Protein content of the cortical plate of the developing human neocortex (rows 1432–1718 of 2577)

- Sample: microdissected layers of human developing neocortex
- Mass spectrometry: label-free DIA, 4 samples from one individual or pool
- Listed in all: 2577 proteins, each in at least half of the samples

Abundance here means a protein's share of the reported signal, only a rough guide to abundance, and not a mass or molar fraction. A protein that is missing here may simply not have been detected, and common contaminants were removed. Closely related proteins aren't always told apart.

OCIAD2: 0.013%; IMPA1: 0.013%; HDGFL2: 0.013%; DHX38: 0.013%; SNRNP27: 0.013%; PDXK: 0.013%; ERC2: 0.013%; SSR4: 0.013%; NR2C2: 0.013%; PES1: 0.013%; S100A8: 0.012%; PPP1R8: 0.012%; NDUFA6: 0.012%; SLC1A3: 0.012%; PHF2: 0.012%; HMGCS1: 0.012%; GAR1: 0.012%; GNAQ: 0.012%; RPL36: 0.012%; PDCD6IP: 0.012%; SLC3A2: 0.012%; KPNA3: 0.012%; GNPDA2: 0.012%; RSF1: 0.012%; SON: 0.012%; PRPF38B: 0.012%.
RBM15B: 0.012%; MCCC2: 0.012%; CHERP: 0.012%; DLGAP4: 0.012%; RPLP2: 0.012%; CYFIP1: 0.012%; NAP1L1: 0.012%; PRMT5: 0.012%; ZC3H14: 0.012%; SDHB: 0.012%; DIDO1: 0.012%; SGPL1: 0.012%; SIN3A: 0.012%; MTOR: 0.012%; NUP50: 0.012%; AK2: 0.012%; NUP160: 0.012%; MOGS: 0.012%; PIP4K2B: 0.012%; GABARAPL2: 0.012%; MAPT: 0.012%; SNCA: 0.012%; DCK: 0.012%; PDS5A: 0.012%; ASH2L: 0.012%; ADRM1: 0.012%.
AHCTF1: 0.012%; WDR37: 0.012%; ARHGAP35: 0.012%; ARHGAP1: 0.012%; PPP4R3A: 0.012%; NIPBL: 0.012%; LMAN2: 0.012%; CAB39L: 0.012%; RBBP5: 0.012%; NUDCD1: 0.012%; GTF3C5: 0.011%; ARL1: 0.011%; CUL1: 0.011%; POR: 0.011%; GTF3C2: 0.011%; BRIX1: 0.011%; GSTO1: 0.011%; RAD50: 0.011%; HOOK3: 0.011%; NDRG2: 0.011%; STX12: 0.011%; CUL2: 0.011%; PHF20L1: 0.011%; PHYHIPL: 0.011%; DDX21: 0.011%; CTNNA1: 0.011%.
AIMP1: 0.011%; PPP2R2A: 0.011%; RNF40: 0.011%; RCOR3: 0.011%; SCRIB: 0.011%; FIP1L1: 0.011%; CADPS2: 0.011%; ZMIZ1: 0.011%; HSD17B12: 0.011%; CYRIB: 0.011%; RBP1: 0.011%; GABPA: 0.011%; RTN1: 0.011%; NECAP1: 0.011%; TMCO1: 0.011%; PLXNB2: 0.011%; NXN: 0.011%; LEMD2: 0.011%; RAD21L1: 0.011%; SNX2: 0.011%; EIF1AX: 0.011%; PKP1: 0.011%; CNRIP1: 0.011%; RAP2C: 0.011%; PRC1: 0.011%; GARS1: 0.011%.
RFC5: 0.011%; MDC1: 0.011%; EIF4G1: 0.011%; EEA1: 0.011%; THOC3: 0.011%; ALDOC: 0.011%; DIABLO: 0.011%; LETM1: 0.011%; ATP4A: 0.011%; C11orf54: 0.011%; CDS2: 0.011%; TECR: 0.011%; RANGAP1: 0.011%; CAMK1: 0.011%; TTC9: 0.011%; ABHD12: 0.011%; SRP72: 0.011%; RIC8A: 0.011%; PHPT1: 0.011%; MARK3: 0.011%; NOLC1: 0.011%; SAP18: 0.011%; WARS1: 0.011%; C1QBP: 0.011%; WTAP: 0.011%; MRE11: 0.011%.
BPNT1: 0.011%; GPC1: 0.011%; WDR12: 0.011%; TCOF1: 0.011%; TWF1: 0.011%; ARL8B: 0.011%; NDUFS8: 0.01%; RAB6B: 0.01%; RABL3: 0.01%; ATP2B4: 0.01%; ARGLU1: 0.01%; TCF20: 0.01%; UBR5: 0.01%; NELFCD: 0.01%; STAG2: 0.01%; NUDC: 0.01%; CHTOP: 0.01%; CKMT1A: 0.01%; NUDT4: 0.01%; FTO: 0.01%; KIDINS220: 0.01%; TPP2: 0.01%; EIF6: 0.01%; ETFA: 0.01%; GDPD1: 0.01%; SAR1A: 0.01%.
RALA: 0.01%; ACTC1: 0.01%; NUTF2: 0.01%; RER1: 0.01%; AIP: 0.01%; NDUFA10: 0.01%; ZC3H4: 0.01%; RBM10: 0.01%; KPNA1: 0.01%; EBP: 0.01%; ASMTL: 0.01%; KAZN: 0.01%; AGAP1: 0.01%; GSR: 0.01%; UFL1: 0.01%; PSAT1: 0.01%; RBMXL2: 0.01%; POLB: 0.01%; PITPNB: 0.01%; ITGB1: 0.01%; SH3PXD2B: 0.01%; SEC13: 0.01%; RAVER1: 0.01%; HDHD5: 0.01%; FN3KRP: 0.01%; ERI3: 0.01%.
RAB5A: 0.0099%; CMTR1: 0.0099%; PRPSAP2: 0.0099%; BACC1: 0.0099%; TBL1XR1: 0.0098%; SRRM1: 0.0098%; AP1S1: 0.0098%; GSTM3: 0.0098%; DCAF1: 0.0098%; PLBD2: 0.0098%; BUD31: 0.0098%; PCM1: 0.0098%; SRP54: 0.0098%; RBM22: 0.0097%; XPOT: 0.0097%; DHX36: 0.0097%; TFIP11: 0.0097%; MVD: 0.0097%; PICALM: 0.0097%; FBLL1: 0.0097%; NACAD: 0.0097%; WDR48: 0.0096%; FKBP8: 0.0096%; GCA: 0.0096%; SMARCA1: 0.0096%; NDUFA8: 0.0096%.
RDX: 0.0096%; IRF2BP1: 0.0095%; VBP1: 0.0095%; RAB3GAP2: 0.0095%; STOML2: 0.0095%; NELFB: 0.0095%; ZC2HC1A: 0.0095%; VPS51: 0.0095%; NCLN: 0.0095%; CNN3: 0.0094%; PYM1: 0.0094%; MSN: 0.0094%; SACM1L: 0.0094%; IARS2: 0.0094%; RAMAC: 0.0094%; AK3: 0.0094%; PALM: 0.0094%; CPSF2: 0.0094%; ACP2: 0.0094%; PEPD: 0.0094%; POGLUT1: 0.0094%; PITRM1: 0.0093%; TTC5: 0.0093%; SNX1: 0.0093%; ATL1: 0.0093%; YARS1: 0.0092%.
TRIM33: 0.0092%; CHMP4B: 0.0092%; SNAP91: 0.0092%; RAB4A: 0.0092%; ABCE1: 0.0092%; NFIC: 0.0091%; FAM3C: 0.0091%; OSBP: 0.0091%; MICAL1: 0.0091%; PAF1: 0.0091%; HIP1: 0.0091%; FMNL3: 0.0091%; PNPT1: 0.009%; YY1: 0.009%; ATP6V1H: 0.009%; GTPBP4: 0.009%; PCIF1: 0.009%; PPT1: 0.009%; MAP7D1: 0.009%; PRP4K: 0.009%; RCN2: 0.009%; THOP1: 0.009%; PHF6: 0.0089%; PACS1: 0.0089%; BAG6: 0.0089%; COPE: 0.0089%.
UQCRFS1: 0.0089%; CNOT3: 0.0089%; JPT2: 0.0089%; NUP153: 0.0089%; EXOSC3: 0.0089%; LYZ: 0.0088%; XAB2: 0.0088%; CFL2: 0.0088%; TLE3: 0.0088%; PLPBP: 0.0088%; UQCR10: 0.0088%; SLC25A22: 0.0088%; CCDC88A: 0.0088%; MARK2: 0.0087%; UFD1: 0.0087%; ADD3: 0.0087%; DNMT1: 0.0087%; SMS: 0.0087%; OSBPL8: 0.0087%; PDCD4: 0.0087%; EMC1: 0.0087%; EIF2AK2: 0.0086%; POLR2H: 0.0086%; PSME1: 0.0086%; MSI2: 0.0086%; SUDS3: 0.0086%.
RAMACL: 0.0086%.